## Probable nucleoredoxin 1 (At1g60420), Arabidopsis thaliana [O80763]

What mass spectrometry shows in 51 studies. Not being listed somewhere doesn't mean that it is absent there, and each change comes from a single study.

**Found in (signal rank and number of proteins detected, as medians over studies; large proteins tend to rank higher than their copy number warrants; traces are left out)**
- cell suspension culture | #320 of 4800 (1 study)
- leaf epidermis | #760 of 3700 (1 study)
- root | #990 of 5700 (6 studies, 800 to 1200)
- leaf epidermis (Arabidopsis thaliana with Fusarium graminearum) | #1000 of 3600 (1 study)
- cultured cells | #1100 of 3500 (3 studies, 490 to 1500)
- seedling (Arabidopsis thaliana with Actinacidiphila bryophytorum) | #980 of 2400 (1 study)
- seedling (Arabidopsis thaliana with Actinacidiphila cocklensis) | #990 of 2400 (1 study)
- seedling | #1600 of 4700 (15 studies, middle half 1200 to 1800)
- seed | #2200 of 7800 (1 study)
- mature pollen | #1500 of 3700 (1 study)
- whole plant | #1900 of 4600 (5 studies, 870 to 3200)
- rosette | #1800 of 3800 (3 studies, 1700 to 3500)
- leaf | #1600 of 3000 (8 studies, middle half 1300 to 1800)
- shoot | #2200 of 4400 (5 studies, 1100 to 2800)
- dry seed | #1900 of 2800 (1 study)

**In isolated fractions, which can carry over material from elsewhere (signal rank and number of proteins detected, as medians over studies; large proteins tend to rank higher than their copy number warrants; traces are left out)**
- cell suspension culture, soluble fraction | #470 of 6000 (1 study)
- hypocotyl, cytosol | #690 of 2900 (1 study)

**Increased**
- amiNAA10 knockdown vs wild type [leaves of Arabidopsis thaliana]: 1.6x (n=3)
- var1-1 mutant vs wild type, under cold stress at 12 °C [whole Arabidopsis thaliana plants]: 2.1x (n=3)
- nitrogen starvation vs control with nitrogen, in atg5 knockout [Arabidopsis thaliana plants]: 1.8x (n=4)
- nitrogen starvation vs control with nitrogen, in atg7 knockout [Arabidopsis thaliana plants]: 2x (n=4)
- nitrogen starvation vs control with nitrogen, in atg8 nine-gene mutant [Arabidopsis thaliana plants]: 1.6x (n=4)

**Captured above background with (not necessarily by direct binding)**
- ACINUSΔRSB-TurboID vs TurboID-YFP control [streptavidin pull-downs from 10-day-old Arabidopsis thaliana seedlings]: quantified only in ACINUS ΔRSB-TurboID (n=3)
- AHA-labelled click enrichment vs no-AHA control [click-enriched newly synthesized proteins from Arabidopsis thaliana seedlings]: 2x (n=4)

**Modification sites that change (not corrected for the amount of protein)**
- K390 ubiquitination (K-ε-GG) (O80763): dexamethasone (10 µM, 6 h, VND7 induction) vs mock, in VND7-VP16-GR line [10-day-old Arabidopsis thaliana seedlings]: 2x lower (n=4)